Choline/ethanolamine transporter FLVCR2 (FLVCR2), Homo sapiens [Q9UPI3]

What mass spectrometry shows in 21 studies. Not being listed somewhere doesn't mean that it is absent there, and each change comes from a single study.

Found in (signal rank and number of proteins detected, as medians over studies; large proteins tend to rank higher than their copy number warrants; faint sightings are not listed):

• monocyte-derived macrophages; #2700 of 5800 (3 studies, 1800 to 3700)
• microglia; #3700 of 7200 (1 study)
• liver spheroids; #3500 of 5900 (1 study)
• MDA-MB-231 cells; #4800 of 9400 (1 study)
• pericytes; #4000 of 6500 (1 study)
• aortic smooth muscle cells; #3700 of 5300 (1 study)
• pericytes (Homo sapiens with Human immunodeficiency virus 1 with Severe acute respiratory syndrome coronavirus 2); #4200 of 6500 (1 study)
• pericytes (Homo sapiens with Severe acute respiratory syndrome coronavirus 2); #4200 of 6500 (1 study)

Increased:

• gefitinib (24 h) vs untreated, both with control siRNA [human A431 epidermoid carcinoma cells]: 1.5× (n=3)
• gefitinib (48 h) vs untreated, both with control siRNA [human A431 epidermoid carcinoma cells]: 2.2× (n=3)
• rosiglitazone vs solvent control [adipocytes differentiated in culture from stromal vascular fraction cells of human subcutaneous adipose tissue]: quantified only in rosiglitazone (n=7)
• replicative senescent vs proliferative [NP-40-soluble fraction of human IMR90 lung fibroblasts]: 2.4× (n=4)
• replicative senescent vs proliferative, both ATP-supplemented [NP-40-soluble fraction of human IMR90 lung fibroblasts]: 2.6× (n=4)
• replicative senescent vs proliferative [total lysate of human IMR90 lung fibroblasts]: quantified only in Senescent (n=4)
• replicative senescent vs proliferative cells [human IMR90 lung fibroblasts]: 2.2× (n=4)
• day 1 vs day 0 of neuronal differentiation [H9 human embryonic stem cells differentiating into induced neurons by NGN2 induction]: 1.5× (n=2)
• day 2 vs day 0 of neuronal differentiation [H9 human embryonic stem cells differentiating into induced neurons by NGN2 induction]: 1.6× (n=2)
• day 4 vs day 0 of neuronal differentiation [H9 human embryonic stem cells differentiating into induced neurons by NGN2 induction]: 1.8× (n=2)
• day 6 vs day 0 of neuronal differentiation [H9 human embryonic stem cells differentiating into induced neurons by NGN2 induction]: 1.7× (n=2)
• differentiation day 1 (24 h) vs proliferating myoblasts (day -1) [immortalized human KM155C25 skeletal muscle satellite cells]: 1.7× (n=3)
• differentiation day 3 (72 h) vs proliferating myoblasts (day -1) [immortalized human KM155C25 skeletal muscle satellite cells]: 1.3× (n=3)
• differentiation day 4 (96 h) vs proliferating myoblasts (day -1) [immortalized human KM155C25 skeletal muscle satellite cells]: 1.4× (n=3)
• 100 nM crenolanib vs DMSO control [extracellular vesicles secreted by human MOLM-14 acute myeloid leukemia cells]: 1.4× (n=3)
• 10 nM crenolanib plus 50 nM HPI-1 vs DMSO control [extracellular vesicles secreted by human MOLM-14 acute myeloid leukemia cells]: 1.4× (n=3)
• RMC-7977 (168 h) vs DMSO [human PANC-1 pancreatic cancer cells]: 2.4× (n=3)
• rosiglitazone vs DMSO (4 days) [in vitro differentiated human SGBS adipocytes]: 1.8× (n=4)
• rosiglitazone vs DMSO (8 days) [in vitro differentiated human SGBS adipocytes]: 2.5× (n=3)
• 10 µM TBBPA vs DMSO (8 days) [in vitro differentiated human SGBS adipocytes]: 1.9× (n=4)
• 2% DMSO vs N2B27 medium without DMSO [human naive pluripotent stem cells differentiated in 2D culture toward trophectoderm]: 2.5×
• TBXT-inhibiting DARPin D4 vs control DARPin E3_5, both with non-targeting sgRNA [human UM-Chor1 chordoma cells expressing Cas9]: 4.1× (n=3)
• TBXT-inhibiting DARPin D4 vs control DARPin E3_5, both with IGFBP3 knockout [human UM-Chor1 chordoma cells expressing Cas9]: 2.2× (n=3)

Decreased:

• diclofenac vs DMSO vehicle [human HepG2 hepatoma cells]: 1.9× (n=3)
• large cell neuroendocrine carcinoma vs adenocarcinoma [early-stage non-small cell lung cancer tumours]: 1.4× (n=10)

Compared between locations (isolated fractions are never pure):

• immortalized HCMEC/D3 cells vs primary HBMVEC [Homo sapiens]: 26× higher (n=3)